== Gallus gallus SERPINI1 (Neuroserpin) [Q90935] ==

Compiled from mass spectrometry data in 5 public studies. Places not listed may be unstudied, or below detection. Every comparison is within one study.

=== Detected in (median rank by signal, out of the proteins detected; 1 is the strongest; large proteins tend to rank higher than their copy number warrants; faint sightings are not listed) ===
- eggshell; rank 64 of 95 (1 study)
- chondrogenic micromass culture; rank 2100 of 5900 (1 study)
- brain; rank 2300 of 6300 (1 study)
- embryonic fibroblasts; rank 1500 of 2300 (1 study)

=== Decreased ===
- chondrogenic micromass cultures from chicken embryonic limb bud chondroprogenitor cells; day 15 vs day 1 of chondrogenic culture: 4.2× (n=3)
- chondrogenic micromass cultures from chicken embryonic limb bud chondroprogenitor cells; day 6 vs day 1 of chondrogenic culture: 2.1× (n=3)

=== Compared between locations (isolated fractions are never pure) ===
- Gallus gallus embryo cells; migrasomes (collagen) vs cell body: 1.7× higher (n=3)
- Gallus gallus embryo cells; migrasomes (trypsin) vs cell body: 1.6× higher (n=2)